**PheRS-m Probable phenylalanine--tRNA ligase, mitochondrial in Drosophila melanogaster**

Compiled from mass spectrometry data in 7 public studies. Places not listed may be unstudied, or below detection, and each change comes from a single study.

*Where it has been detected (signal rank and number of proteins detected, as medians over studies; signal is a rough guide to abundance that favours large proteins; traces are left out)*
• flight muscle | rank 890 of 2200 (1 study)
• S2R+ cells | rank 2100 of 4200 (1 study)
• prepupa | rank 2800 of 6900 (1 study)
• larva | rank 2600 of 5100 (2 studies, 2200 to 2900)
• whole body | rank 3300 of 4900 (2 studies, 2100 to 4500)
• testis | rank 3700 of 5700 (1 study)

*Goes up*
• heterozygous dilp1 mutation vs mtDNA mutator alone [whole third instar Drosophila melanogaster larvae]: 1.8-fold (n=4)